Homo sapiens Putative malate dehydrogenase 1B (MDH1B)

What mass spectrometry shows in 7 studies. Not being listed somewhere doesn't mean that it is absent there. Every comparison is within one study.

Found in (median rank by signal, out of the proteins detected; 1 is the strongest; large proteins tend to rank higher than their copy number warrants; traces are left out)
* sperm [#1900 of 5000 (5 studies, 1300 to 3500)]
* nasal epithelium ALI culture (Homo sapiens with Severe acute respiratory syndrome coronavirus 2) [#1800 of 4300 (1 study)]
* nasal epithelium ALI culture [#1800 of 4300 (1 study)]
* ovarian tumor [#5700 of 8900 (1 study)]